**Xenopus laevis RING-type E3 ubiquitin transferase BRCA1 (BRCA1) [B7ZRE7]**

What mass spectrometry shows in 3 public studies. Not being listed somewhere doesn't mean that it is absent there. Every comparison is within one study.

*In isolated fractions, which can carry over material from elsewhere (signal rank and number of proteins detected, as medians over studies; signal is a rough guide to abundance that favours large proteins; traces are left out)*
egg extract, chromatin	no. 150 of 1100 (2 studies, 44 to 260)

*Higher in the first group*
UV-C (2000 J/m2) treated vs untreated sperm chromatin, both in mock-depleted extract — chromatin-bound proteins from sperm chromatin incubated in Xenopus laevis egg extract — 2.3-fold (n=4)

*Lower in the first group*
UV-C irradiated DNA vs untreated DNA — sperm chromatin re-isolated from Xenopus laevis egg extract — 1.9-fold (n=4)
Polk depletion vs mock depletion, on UV-C treated sperm chromatin — chromatin-bound proteins from sperm chromatin incubated in Xenopus laevis egg extract — 1.8-fold (n=4)

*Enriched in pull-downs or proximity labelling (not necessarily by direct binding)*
SCAI-N antibody pull-down vs control IgG — antibody pull-downs from Xenopus laevis egg extract — quantified only in SCAI-N (n=4)

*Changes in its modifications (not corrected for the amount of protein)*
S1347 phosphorylation (B7ZRE7): Gwl depletion vs control antibody, 4 h after germinal vesicle breakdown — progesterone-matured Xenopus laevis oocytes injected with HA-TRIM21 mRNA — 4.3-fold higher (n=5)
T1349 phosphorylation (B7ZRE7): Gwl depletion vs control antibody, 4 h after germinal vesicle breakdown — progesterone-matured Xenopus laevis oocytes injected with HA-TRIM21 mRNA — 9.4-fold higher (n=5)